## A0A0G2JVG3 – Pyruvate kinase in Rattus norvegicus

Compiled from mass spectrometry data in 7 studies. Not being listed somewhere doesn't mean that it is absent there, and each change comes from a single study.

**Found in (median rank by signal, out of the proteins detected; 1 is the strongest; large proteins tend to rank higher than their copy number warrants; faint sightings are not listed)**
  ependymal cells	rank 23 of 1100 (1 study)
  cardiac fibroblasts	rank 120 of 2800 (1 study)
  medial amygdala	rank 1100 of 4500 (1 study)
  hippocampus	rank 2300 of 3800 (2 studies, 1900 to 2700)

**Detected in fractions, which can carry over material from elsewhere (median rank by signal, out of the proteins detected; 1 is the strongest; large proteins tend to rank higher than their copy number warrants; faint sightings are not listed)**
  striatum, membranes	rank 690 of 2400 (1 study)

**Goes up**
  heart tissue of rats | myocardial infarction vs sham operation, 15 days after operation | 2.7× (n=3)